## STT4 (Phosphatidylinositol 4-kinase STT4), Saccharomyces cerevisiae

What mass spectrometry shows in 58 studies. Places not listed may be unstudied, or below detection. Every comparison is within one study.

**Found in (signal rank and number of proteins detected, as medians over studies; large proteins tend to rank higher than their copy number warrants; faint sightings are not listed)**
  cultured cells	rank 1800 of 3600 (46 studies, middle half 1200 to 2200)
  meiotic cells	rank 1700 of 2600 (1 study)

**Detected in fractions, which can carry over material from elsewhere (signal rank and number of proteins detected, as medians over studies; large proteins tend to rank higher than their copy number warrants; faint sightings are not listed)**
  cultured cells, carbonate-washed membranes	rank 410 of 2900 (1 study)
  cultured cells, ribosomes	rank 350 of 1900 (1 study)
  cultured cells, ER membranes, Rtn1 immunoisolation	rank 460 of 2300 (1 study)
  cultured cells, nucleus	rank 580 of 3400 (1 study)
  cultured cells, chromatin	rank 660 of 4300 (2 studies, 620 to 690)
  cultured cells, mitochondria	rank 550 of 3000 (1 study)
  cultured cells, ER membranes, Elo3 immunoisolation	rank 500 of 2100 (1 study)
  cultured cells, crude membranes	rank 700 of 3500 (1 study)
  cultured cells, insoluble fraction	rank 740 of 3200 (2 studies, 570 to 910)
  cultured cells, vacuolar membrane	rank 740 of 2600 (1 study)

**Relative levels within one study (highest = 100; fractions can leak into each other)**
  fractions of cultured cells: ER membranes, Rtn1 immunoisolation 100, carbonate-washed membranes 96, crude membranes 59, whole 33
  fractions of cultured cells: 1,000 g pellet 100, 3,000 g pellet 93, 6,000 g pellet 90, 12,000 g pellet 65, down to 78,000 g pellet 2

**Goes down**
  shaking vs static culture, in Saccharomyces cerevisiae yeast cells grown in YPD medium: 1.6x (n=3)
  desiccated and rehydrated soluble fraction vs total lysate, in clarified lysate of Saccharomyces cerevisiae BY4742 cells from log-phase culture: 2.7x (n=3)

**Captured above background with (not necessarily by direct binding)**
  Hsp78-GFP pull-down vs control pull-down, both in rho0 cells, in anti-GFP pull-downs from Saccharomyces cerevisiae rho0 cells lacking mitochondrial DNA grown in galactose medium: quantified only in rho0 Hsp78-GFP (n=4)
  Mcm4-GFP pull-down vs untagged control, both untreated, in GFP-trap pull-downs from Saccharomyces cerevisiae W303 cells: 12x (n=4)

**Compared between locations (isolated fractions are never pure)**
  pellet vs supernatant fraction, unstressed, in high-speed sedimentation fractions of cross-linked lysate of Saccharomyces cerevisiae cells expressing Myc-tagged Tpk3: 3.4x higher (n=3)
  Elo3-isolated ER membranes vs whole cell lysate, in Saccharomyces cerevisiae cells expressing Elo3 bait grown in SCD complete medium: 2.5x higher (n=3)
  Rtn1-isolated ER membranes vs whole cell lysate, in Saccharomyces cerevisiae cells expressing Rtn1 bait grown in SCD complete medium: 2.5x higher (n=3)

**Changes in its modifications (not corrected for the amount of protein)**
  S473 phosphorylation (P37297): starvation vs exponential growth, in Saccharomyces cerevisiae BY4741 cells: 6.1x lower (n=2)
  S602 phosphorylation (P37297): starvation vs exponential growth, in Saccharomyces cerevisiae BY4741 cells: quantified only in Exponential (n=2)
  T470 phosphorylation (P37297): rim15 deletion vs wild type, both treated with rapamycin for 1 h, in Saccharomyces cerevisiae cells grown in synthetic dextrose complete medium: 2.5x higher (n=3)
  T470 phosphorylation (P37297): nitrogen starvation vs exponential growth, wild type, in Saccharomyces cerevisiae wild-type cells grown in synthetic dextrose complete medium: 2.7x lower (n=6)
  T472 phosphorylation (P37297): nitrogen starvation vs exponential growth, wild type, in Saccharomyces cerevisiae wild-type cells grown in synthetic dextrose complete medium: 1.6x higher (n=6)